xpt (Xanthine phosphoribosyltransferase), Clostridioides difficile

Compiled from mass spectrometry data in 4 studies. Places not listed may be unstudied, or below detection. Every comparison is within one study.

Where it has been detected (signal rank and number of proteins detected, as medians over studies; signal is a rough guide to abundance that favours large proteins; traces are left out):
* cultured cells; no. 270 of 1600 (3 studies, 200 to 270)
* cultured cells (Clostridioides difficile with Agathobacter rectalis); no. 280 of 1700 (1 study)

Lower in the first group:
* co-culture with Bifidobacterium longum (separated by transwell membrane, 10 h) vs monoculture, in Clostridioides difficile ATCC 9689 cells grown in RCM medium in a transwell bottom chamber: 3.3× (n=4)